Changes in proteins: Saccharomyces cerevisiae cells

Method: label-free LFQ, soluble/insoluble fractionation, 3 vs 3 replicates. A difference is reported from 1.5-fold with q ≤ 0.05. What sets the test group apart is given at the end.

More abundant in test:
{"gene": "SSA4", "protein_name": "Heat shock protein SSA4", "fold": "1300×", "q": "5e-05"}
{"gene": "HSP26", "protein_name": "Heat shock protein 26", "fold": "190×", "q": "7e-07"}
{"gene": "RTN2", "protein_name": "Reticulon-like protein 2", "fold": "44×", "q": "5e-05"}
{"gene": "PGM2", "protein_name": "Phosphoglucomutase 2", "fold": "33×", "q": 0.0001}
{"gene": "MSC1", "protein_name": "Meiotic sister chromatid recombination protein 1", "fold": "29×", "q": 0.0004}
{"gene": "BDH1", "protein_name": "(R,R)-butanediol dehydrogenase", "fold": "27×", "q": "5e-05"}
{"gene": "HSP78", "protein_name": "Heat shock protein 78, mitochondrial", "fold": "26×", "q": "5e-05"}
{"gene": "HSP42", "protein_name": "Heat shock protein 42", "fold": "24×", "q": "5e-05"}
{"gene": "TFS1", "protein_name": "Carboxypeptidase Y inhibitor", "fold": "22×", "q": 0.04}
{"gene": "HSP104", "protein_name": "Heat shock protein 104", "fold": "19×", "q": "5e-05"}
{"gene": "NTH1", "protein_name": "Cytosolic neutral trehalase", "fold": "17×", "q": 0.0006}
{"gene": "YNL108C", "protein_name": "Uncharacterized protein YNL108C", "fold": "16×", "q": 0.002}
{"gene": "GRE3", "protein_name": "NADPH-dependent aldose reductase GRE3", "fold": "16×", "q": "5e-05"}
{"gene": "AIM17", "protein_name": "Probable oxidoreductase AIM17", "fold": "15×", "q": "9e-05"}
{"gene": "GAD1", "protein_name": "Glutamate decarboxylase", "fold": "14×", "q": 0.0003}
{"gene": "TSR4", "protein_name": "20S rRNA accumulation protein 4", "fold": "12×", "q": 0.0004}
{"gene": "HSP82", "protein_name": "ATP-dependent molecular chaperone HSP82", "fold": "12×", "q": "5e-05"}
{"gene": "DCS2", "protein_name": "Inactive diphosphatase DCS2", "fold": "12×", "q": 0.02}
{"gene": "OM45", "protein_name": "Mitochondrial outer membrane protein OM45", "fold": "10×", "q": 0.001}
{"gene": "FES1", "protein_name": "Hsp70 nucleotide exchange factor FES1", "fold": "9.9×", "q": 0.0008}
{"gene": "GLO1", "protein_name": "Glyoxalase I", "fold": "9.9×", "q": 0.0003}
{"gene": "HIS5", "protein_name": "Histidinol-phosphate aminotransferase", "fold": "9.8×", "q": 0.01}
{"gene": "EMI2", "protein_name": "Putative glucokinase-2", "fold": "8.6×", "q": 0.0004}
{"gene": "YKL091C", "protein_name": "CRAL-TRIO domain-containing protein YKL091C", "fold": "7.2×", "q": 0.04}
{"gene": "DCS1", "protein_name": "m7GpppX diphosphatase", "fold": "7.2×", "q": 0.0004}
{"gene": "CIT2", "protein_name": "Citrate synthase, peroxisomal", "fold": "6×", "q": 0.04}
{"gene": "GOR1", "protein_name": "Glyoxylate reductase 1", "fold": "5.8×", "q": 0.0005}
{"gene": "CDC34", "protein_name": "Ubiquitin-conjugating enzyme E2-34 kDa", "fold": "5.7×", "q": 0.03}
{"gene": "YOR131C", "protein_name": "Uncharacterized hydrolase YOR131C", "fold": "5.6×", "q": 0.006}
{"gene": "YDL124W", "protein_name": "NADPH-dependent alpha-keto amide reductase", "fold": "5.6×", "q": 0.0005}
{"gene": "PIN3", "protein_name": "[PSI+] inducibility protein 3", "fold": "5.3×", "q": 0.006}
{"gene": "YGR250C", "protein_name": "Uncharacterized RNA-binding protein YGR250C", "fold": "5.2×", "q": 0.003}
{"gene": "GLK1", "protein_name": "Glucokinase-1", "fold": "5.1×", "q": 0.0001}
{"gene": "GPH1", "protein_name": "Glycogen phosphorylase", "fold": "5.1×", "q": 0.02}
{"gene": "FAP7", "protein_name": "Adenylate kinase isoenzyme 6 homolog FAP7", "fold": "5.1×", "q": 0.04}
{"gene": "TRP1", "protein_name": "N-(5'-phosphoribosyl)anthranilate isomerase", "fold": "5×", "q": 0.0008}
{"gene": "GLC3", "protein_name": "1,4-alpha-glucan-branching enzyme", "fold": "4.8×", "q": 0.04}
{"gene": "YGR111W", "protein_name": "Uncharacterized protein YGR111W", "fold": "4.7×", "q": 0.04}
{"gene": "UTR4", "protein_name": "Enolase-phosphatase E1", "fold": "4.6×", "q": 0.03}
{"gene": "DPH6", "protein_name": "Diphthine--ammonia ligase", "fold": "4.5×", "q": 0.02}
{"gene": "URA3", "protein_name": "Orotidine 5'-phosphate decarboxylase", "fold": "4.4×", "q": 0.009}
{"gene": "HXK1", "protein_name": "Hexokinase-1", "fold": "4.4×", "q": 0.0003}
{"gene": "OPI10", "protein_name": "Protein OPI10", "fold": "4.1×", "q": 0.03}
{"gene": "GRX5", "protein_name": "Monothiol glutaredoxin-5, mitochondrial", "fold": "4.1×", "q": 0.02}
{"gene": "MRP8", "protein_name": "Uncharacterized protein MRP8", "fold": "4.1×", "q": 0.0006}
{"gene": "ENO1", "protein_name": "Enolase 1", "fold": "4.1×", "q": 0.0003}
{"gene": "PPM2", "protein_name": "tRNA wybutosine-synthesizing protein 4", "fold": "4×", "q": 0.04}
{"gene": "ALD4", "protein_name": "Potassium-activated aldehyde dehydrogenase, mitochondrial", "fold": "3.7×", "q": 0.008}
{"gene": "LIA1", "protein_name": "Deoxyhypusine hydroxylase", "fold": "3.6×", "q": 0.003}
{"gene": "OLA1", "protein_name": "Obg-like ATPase 1", "fold": "3.5×", "q": 0.0003}
{"gene": "TPO4", "protein_name": "Polyamine transporter 4", "fold": "3.5×", "q": 0.02}
{"gene": "ACH1", "protein_name": "Acetyl-CoA hydrolase", "fold": "3.5×", "q": 0.04}
{"gene": "NFU1", "protein_name": "NifU-like protein, mitochondrial", "fold": "3.5×", "q": 0.004}
{"gene": "SET2", "protein_name": "Histone-lysine N-methyltransferase, H3 lysine-36 specific", "fold": "3.4×", "q": 0.02}
{"gene": "CKI1", "protein_name": "Choline kinase", "fold": "3.4×", "q": 0.02}
{"gene": "UBA4", "protein_name": "Adenylyltransferase and sulfurtransferase UBA4", "fold": "3.3×", "q": 0.02}
{"gene": "PNC1", "protein_name": "Nicotinamidase", "fold": "3.3×", "q": 0.003}
{"gene": "TPS1", "protein_name": "Alpha,alpha-trehalose-phosphate synthase [UDP-forming] 56 kDa subunit", "fold": "3.3×", "q": 0.0007}
{"gene": "TDH1", "protein_name": "Glyceraldehyde-3-phosphate dehydrogenase 1", "fold": "3.2×", "q": 0.002}
{"gene": "REX2", "protein_name": "Oligoribonuclease, mitochondrial", "fold": "3.2×", "q": 0.04}
{"gene": "UTH1", "protein_name": "Probable secreted beta-glucosidase UTH1", "fold": "3.2×", "q": 0.005}
{"gene": "TKL2", "protein_name": "Transketolase 2", "fold": "3.2×", "q": 0.008}
{"gene": "BNI1", "protein_name": "Protein BNI1", "fold": "3.2×", "q": 0.02}
{"gene": "MRN1", "protein_name": "RNA-binding protein MRN1", "fold": "3.2×", "q": 0.02}
{"gene": "HCH1", "protein_name": "Hsp90 co-chaperone HCH1", "fold": "3.2×", "q": 0.02}
{"gene": "REP1", "protein_name": "Partitioning protein REP1", "fold": "3.1×", "q": 0.04}
{"gene": "YNL208W", "protein_name": "Uncharacterized protein YNL208W", "fold": "3.1×", "q": 0.01}
{"gene": "SSA1", "protein_name": "Heat shock protein SSA1", "fold": "3.1×", "q": 0.001}
{"gene": "APE1", "protein_name": "Vacuolar aminopeptidase 1", "fold": "3×", "q": 0.02}
{"gene": "PRB1", "protein_name": "Cerevisin", "fold": "3×", "q": 0.003}
{"gene": "YBR056W", "protein_name": "Uncharacterized glycosyl hydrolase YBR056W", "fold": "3×", "q": 0.05}
{"gene": "ETT1", "protein_name": "Enhancer of translation termination 1", "fold": "2.8×", "q": 0.003}
{"gene": "EFM5", "protein_name": "Protein-lysine N-methyltransferase EFM5", "fold": "2.8×", "q": 0.007}
{"gene": "CPR6", "protein_name": "Peptidyl-prolyl cis-trans isomerase CPR6", "fold": "2.8×", "q": 0.006}
{"gene": "TSL1", "protein_name": "Trehalose synthase complex regulatory subunit TSL1", "fold": "2.7×", "q": 0.008}
{"gene": "STI1", "protein_name": "Heat shock protein STI1", "fold": "2.7×", "q": 0.002}
{"gene": "ZPR1", "protein_name": "Zinc finger chaperone ZPR1", "fold": "2.7×", "q": 0.01}
{"gene": "SKI8", "protein_name": "Antiviral protein SKI8", "fold": "2.6×", "q": 0.03}
{"gene": "TPS2", "protein_name": "Trehalose-phosphatase", "fold": "2.6×", "q": 0.003}
{"gene": "GID8", "protein_name": "GID complex subunit 8", "fold": "2.6×", "q": 0.04}
{"gene": "KAR2", "protein_name": "Endoplasmic reticulum chaperone BiP", "fold": "2.5×", "q": 0.001}
{"gene": "YGP1", "protein_name": "Protein YGP1", "fold": "2.5×", "q": 0.01}
{"gene": "BIM1", "protein_name": "Protein BIM1", "fold": "2.5×", "q": 0.04}
{"gene": "TDH2", "protein_name": "Glyceraldehyde-3-phosphate dehydrogenase 2", "fold": "2.5×", "q": 0.03}
{"gene": "FRD1", "protein_name": "Fumarate reductase 1", "fold": "2.4×", "q": 0.02}
{"gene": "UGP1", "protein_name": "UTP--glucose-1-phosphate uridylyltransferase", "fold": "2.4×", "q": 0.003}
{"gene": "VPS17", "protein_name": "Vacuolar protein sorting-associated protein 17", "fold": "2.4×", "q": 0.04}
{"gene": "ADI1", "protein_name": "Acireductone dioxygenase", "fold": "2.3×", "q": 0.04}
{"gene": "BZZ1", "protein_name": "Protein BZZ1", "fold": "2.3×", "q": 0.02}
{"gene": "FDC1", "protein_name": "Ferulic acid decarboxylase 1", "fold": "2.3×", "q": 0.04}
{"gene": "HSC82", "protein_name": "ATP-dependent molecular chaperone HSC82", "fold": "2.3×", "q": 0.008}
{"gene": "MRP4", "protein_name": "Small ribosomal subunit protein uS2m", "fold": "2.3×", "q": 0.03}
{"gene": "CIT1", "protein_name": "Citrate synthase, mitochondrial", "fold": "2.2×", "q": 0.007}
{"gene": "MPM1", "protein_name": "Mitochondrial peculiar membrane protein 1", "fold": "2.2×", "q": 0.03}
{"gene": "WHI4", "protein_name": "Protein WHI4", "fold": "2.2×", "q": 0.03}
{"gene": "GSY2", "protein_name": "Glycogen [starch] synthase isoform 2", "fold": "2.1×", "q": 0.02}
{"gene": "APA1", "protein_name": "Protein APA1", "fold": "2.1×", "q": 0.01}
{"gene": "CPA1", "protein_name": "Carbamoyl phosphate synthase arginine-specific small chain", "fold": "2.1×", "q": 0.02}
{"gene": "PRE8", "protein_name": "Proteasome subunit alpha type-2", "fold": "2.1×", "q": 0.02}
{"gene": "FSH3", "protein_name": "Family of serine hydrolases 3", "fold": "2.1×", "q": 0.04}
{"gene": "SIS1", "protein_name": "Protein SIS1", "fold": "2.1×", "q": 0.01}
{"gene": "AHP1", "protein_name": "Peroxiredoxin AHP1", "fold": "2×", "q": 0.02}
{"gene": "PRE3", "protein_name": "Proteasome subunit beta type-1", "fold": "2×", "q": 0.02}
{"gene": "YGL039W", "protein_name": "Putative uncharacterized oxidoreductase YGL039W", "fold": "2×", "q": 0.04}
{"gene": "YLR179C", "protein_name": "Uncharacterized protein YLR179C", "fold": "1.9×", "q": 0.04}
{"gene": "CDC28", "protein_name": "Cyclin-dependent kinase 1", "fold": "1.9×", "q": 0.02}
{"gene": "PRE6", "protein_name": "Proteasome subunit alpha type-4", "fold": "1.9×", "q": 0.04}
{"gene": "YGR237C", "protein_name": "Uncharacterized protein YGR237C", "fold": "1.9×", "q": 0.02}
{"gene": "DAK1", "protein_name": "Dihydroxyacetone kinase 1", "fold": "1.9×", "q": 0.04}
{"gene": "SAM1", "protein_name": "S-adenosylmethionine synthase 1", "fold": "1.9×", "q": 0.02}
{"gene": "AHA1", "protein_name": "Hsp90 co-chaperone AHA1", "fold": "1.8×", "q": 0.04}
{"gene": "CHA1", "protein_name": "Catabolic L-serine/threonine dehydratase", "fold": "1.8×", "q": 0.04}
{"gene": "PUP2", "protein_name": "Proteasome subunit alpha type-5", "fold": "1.8×", "q": 0.02}
{"gene": "PIL1", "protein_name": "Sphingolipid long chain base-responsive protein PIL1", "fold": "1.8×", "q": 0.01}
{"gene": "ARA1", "protein_name": "D-arabinose dehydrogenase [NAD(P)+] heavy chain", "fold": "1.8×", "q": 0.02}
{"gene": "HSP60", "protein_name": "Heat shock protein 60, mitochondrial", "fold": "1.8×", "q": 0.02}
{"gene": "SSA2", "protein_name": "Heat shock protein SSA2", "fold": "1.8×", "q": 0.02}
{"gene": "VMA2", "protein_name": "V-type proton ATPase subunit B", "fold": "1.7×", "q": 0.02}
{"gene": "SEC53", "protein_name": "Phosphomannomutase", "fold": "1.7×", "q": 0.04}
{"gene": "MAE1", "protein_name": "NAD-dependent malic enzyme, mitochondrial", "fold": "1.6×", "q": 0.04}

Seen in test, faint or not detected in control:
{"gene": "ALD3", "protein_name": "Aldehyde dehydrogenase [NAD(P)+] 2", "replicates_detected": "3/3"}
{"gene": "HSP30", "protein_name": "30 kDa heat shock protein", "replicates_detected": "3/3"}
{"gene": "CTT1", "protein_name": "Catalase T", "replicates_detected": "3/3"}
{"gene": "FMP45", "protein_name": "SUR7 family protein FMP45", "replicates_detected": "3/3"}
{"gene": "GCY1", "protein_name": "Glycerol 2-dehydrogenase (NADP(+))", "replicates_detected": "3/3"}
{"gene": "TMA10", "protein_name": "Translation machinery-associated protein 10", "replicates_detected": "3/3"}
{"gene": "BTN2", "protein_name": "Protein BTN2", "replicates_detected": "3/3"}
{"gene": "SSA3", "protein_name": "Heat shock protein SSA3", "replicates_detected": "3/3"}
{"gene": "HXT5", "protein_name": "Probable glucose transporter HXT5", "replicates_detected": "3/3"}
{"gene": "MEU1", "protein_name": "S-methyl-5'-thioadenosine phosphorylase", "replicates_detected": "3/3"}
{"gene": "YNL194C", "protein_name": "Uncharacterized plasma membrane protein YNL194C", "replicates_detected": "3/3"}
{"gene": "GND2", "protein_name": "6-phosphogluconate dehydrogenase, decarboxylating 2", "replicates_detected": "3/3"}
{"gene": "RGI1", "protein_name": "Respiratory growth induced protein 1", "replicates_detected": "3/3"}
{"gene": "FMP48", "protein_name": "Probable serine/threonine-protein kinase FMP48", "replicates_detected": "3/3"}
{"gene": "YLR177W", "protein_name": "Uncharacterized protein YLR177W", "replicates_detected": "3/3"}
{"gene": "CIN5", "protein_name": "AP-1-like transcription factor YAP4", "replicates_detected": "3/3"}
{"gene": "STR3", "protein_name": "Cystathionine beta-lyase", "replicates_detected": "3/3"}
{"gene": "NNR2", "protein_name": "ATP-dependent (S)-NAD(P)H-hydrate dehydratase", "replicates_detected": "3/3"}
{"gene": "ALD2", "protein_name": "Aldehyde dehydrogenase [NAD(P)+] 1", "replicates_detected": "3/3"}

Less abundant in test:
{"gene": "GNP1", "name": "High-affinity glutamine permease", "fold": "14×", "q": 0.009}
{"gene": "YOR283W", "name": "Broad-specificity phosphatase YOR283W", "fold": "7.3×", "q": 0.03}
{"gene": "YLR413W", "name": "Cell membrane protein YLR413W", "fold": "6.2×", "q": 0.0005}
{"gene": "HIP1", "name": "Histidine permease", "fold": "5.9×", "q": 0.02}
{"gene": "PDR15", "name": "ATP-dependent permease PDR15", "fold": "5.2×", "q": 0.04}
{"gene": "IMH1", "name": "Golgin IMH1", "fold": "4.6×", "q": 0.04}
{"gene": "BAP2", "name": "Leu/Val/Ile amino-acid permease", "fold": "4.3×", "q": 0.03}
{"gene": "PMR1", "name": "Calcium-transporting ATPase 1", "fold": "4.2×", "q": 0.002}
{"gene": "GRE2", "name": "NADPH-dependent methylglyoxal reductase GRE2", "fold": "3.6×", "q": 0.05}
{"gene": "PTR2", "name": "Peptide transporter PTR2", "fold": "3.5×", "q": 0.003}
{"gene": "ISW2", "name": "ISWI chromatin-remodeling complex ATPase ISW2", "fold": "3.3×", "q": 0.009}
{"gene": "MIC60", "name": "MICOS complex subunit MIC60", "fold": "3.3×", "q": 0.002}
{"gene": "VTC4", "name": "Vacuolar transporter chaperone complex subunit 4", "fold": "3.2×", "q": 0.007}
{"gene": "YJU3", "name": "Monoglyceride lipase", "fold": "2.8×", "q": 0.04}
{"gene": "TOS7", "name": "Uncharacterized membrane protein TOS7", "fold": "2.7×", "q": 0.02}
{"gene": "RTT102", "name": "Regulator of Ty1 transposition protein 102", "fold": "2.5×", "q": 0.02}
{"gene": "RRP15", "name": "Ribosomal RNA-processing protein 15", "fold": "2.5×", "q": 0.04}
{"gene": "MNN11", "name": "Probable alpha-1,6-mannosyltransferase MNN11", "fold": "2.5×", "q": 0.006}
{"gene": "FKS1", "name": "1,3-beta-glucan synthase component FKS1", "fold": "2.5×", "q": 0.003}
{"gene": "TMA7", "name": "Translation machinery-associated protein 7", "fold": "2.4×", "q": 0.01}
{"gene": "NOP16", "name": "Nucleolar protein 16", "fold": "2.3×", "q": 0.04}
{"gene": "TY1B-PL/TY1B-LR2", "name": "Transposon Ty1-PL Gag-Pol polyprotein", "fold": "2.3×", "q": 0.04}
{"gene": "MIC26", "name": "MICOS subunit MIC26", "fold": "2.3×", "q": 0.02}
{"gene": "RPL28", "name": "Large ribosomal subunit protein uL15", "fold": "2.2×", "q": 0.04}
{"gene": "RPA12", "name": "DNA-directed RNA polymerase I subunit RPA12", "fold": "2.2×", "q": 0.02}
{"gene": "EPS1", "name": "ER-retained PMA1-suppressing protein 1", "fold": "2.2×", "q": 0.04}
{"gene": "NHP6A", "name": "Non-histone chromosomal protein 6A", "fold": "2.1×", "q": 0.05}
{"gene": "RPL8A", "name": "Large ribosomal subunit protein eL8A", "fold": "2.1×", "q": 0.05}
{"gene": "SCS7", "name": "Ceramide very long chain fatty acid hydroxylase SCS7", "fold": "2×", "q": 0.02}
{"gene": "CYC1", "name": "Cytochrome c isoform 1", "fold": "2×", "q": 0.04}
{"gene": "MRPL13", "name": "Large ribosomal subunit protein mL50", "fold": "2×", "q": 0.02}
{"gene": "FRE7", "name": "Ferric/cupric reductase transmembrane component 7", "fold": "2×", "q": 0.04}
{"gene": "OCH1", "name": "Initiation-specific alpha-1,6-mannosyltransferase", "fold": "2×", "q": 0.04}
{"gene": "TSC10", "name": "3-ketodihydrosphingosine reductase TSC10", "fold": "2×", "q": 0.04}
{"gene": "RER1", "name": "Protein RER1", "fold": "1.9×", "q": 0.04}
{"gene": "RPL30", "name": "Large ribosomal subunit protein eL30", "fold": "1.9×", "q": 0.04}
{"gene": "YPR063C", "name": "Uncharacterized protein YPR063C", "fold": "1.9×", "q": 0.04}
{"gene": "SNU13", "name": "13 kDa ribonucleoprotein-associated protein", "fold": "1.8×", "q": 0.03}
{"gene": "SSS1", "name": "Protein transport protein SSS1", "fold": "1.8×", "q": 0.03}
{"gene": "RSN1", "name": "Uncharacterized protein RSN1", "fold": "1.8×", "q": 0.04}
{"gene": "RSA4", "name": "Ribosome assembly protein 4", "fold": "1.8×", "q": 0.04}
{"gene": "RPP1B", "name": "Large ribosomal subunit protein P1B", "fold": "1.8×", "q": 0.04}
{"gene": "PDR12", "name": "ATP-dependent permease PDR12", "fold": "1.8×", "q": 0.04}
{"gene": "EMG1", "name": "Ribosomal RNA small subunit methyltransferase NEP1", "fold": "1.8×", "q": 0.05}
{"gene": "SBP1", "name": "Single-stranded nucleic acid-binding protein", "fold": "1.8×", "q": 0.04}
{"gene": "RPS8B/RPS8A", "name": "Small ribosomal subunit protein eS8B", "fold": "1.7×", "q": 0.04}
{"gene": "AAC1", "name": "ADP,ATP carrier protein 1", "fold": "1.7×", "q": 0.04}
{"gene": "EMP24", "name": "Endosomal protein P24B", "fold": "1.7×", "q": 0.04}
{"gene": "RPS13", "name": "Small ribosomal subunit protein uS15", "fold": "1.7×", "q": 0.04}
{"gene": "RPS9B", "name": "Small ribosomal subunit protein uS4B", "fold": "1.6×", "q": 0.04}
{"gene": "GSF2", "name": "Glucose-signaling factor 2", "fold": "1.6×", "q": 0.04}
{"gene": "SNQ2", "name": "Protein SNQ2", "fold": "1.6×", "q": 0.03}
{"gene": "HHF1", "name": "Histone H4", "fold": "1.5×", "q": 0.04}

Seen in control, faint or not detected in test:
{"symbol": "CRZ1", "protein": "Transcriptional regulator CRZ1", "replicates_detected": "3/3"}
{"symbol": "ZRT3", "protein": "Zinc-regulated transporter 3", "replicates_detected": "3/3"}
{"symbol": "FUI1", "protein": "Uridine permease", "replicates_detected": "3/3"}
{"symbol": "FCY2", "protein": "Purine-cytosine permease FCY2", "replicates_detected": "3/3"}
{"symbol": "SGM1", "protein": "Protein SGM1", "replicates_detected": "3/3"}
{"symbol": "GLC8", "protein": "Protein GLC8", "replicates_detected": "3/3"}
{"symbol": "OPT1", "protein": "Oligopeptide transporter 1", "replicates_detected": "3/3"}
{"symbol": "FET4", "protein": "Low-affinity Fe(2+) transport protein", "replicates_detected": "3/3"}
{"symbol": "VRP1", "protein": "Verprolin", "replicates_detected": "3/3"}
{"symbol": "HSF1", "protein": "Heat shock transcription factor", "replicates_detected": "3/3"}
{"symbol": "MIC12", "protein": "MICOS complex subunit MIC12", "replicates_detected": "3/3"}

The two groups: 42 °C for 60 min vs 25 °C, wild type. Wild-type baker's yeast was shifted from 25 °C to 42 °C for one hour, and the insoluble material was collected by ultracentrifugation. A protein's level in this pellet reflects both how much of it the cell makes and how much of it aggregates or binds to aggregates under heat.

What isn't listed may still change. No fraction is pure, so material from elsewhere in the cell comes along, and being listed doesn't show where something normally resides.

Chaperones lead the increases: SSA4, HSP26, HSP42, HSP104, HSP78 and HSP82 all rise, and SSA3 and HSP30 are found only after heat. Stress-regulated metabolic enzymes such as PGM2, NTH1, GRE3 and catalase CTT1 also go up, while several nutrient permeases (GNP1, HIP1, BAP2, PTR2) fall. Because this is a pellet, a rise can mean aggregation or co-sedimentation with aggregates rather than more synthesis.